I79_016102 – Mitochondrial import inner membrane translocase subunit, Cricetulus griseus [G3HYG9]

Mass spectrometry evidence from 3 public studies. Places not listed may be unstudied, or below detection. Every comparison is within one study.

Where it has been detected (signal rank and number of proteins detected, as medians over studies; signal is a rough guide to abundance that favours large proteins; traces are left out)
- CHO-K1GS cells | no. 820 of 4700 (1 study)
- CHO-K1 cells | no. 1900 of 5000 (2 studies, 1800 to 2000)

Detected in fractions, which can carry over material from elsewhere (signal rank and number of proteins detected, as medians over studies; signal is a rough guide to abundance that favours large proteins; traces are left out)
- CHO cells, subcellular fractions pooled | no. 1100 of 4600 (1 study)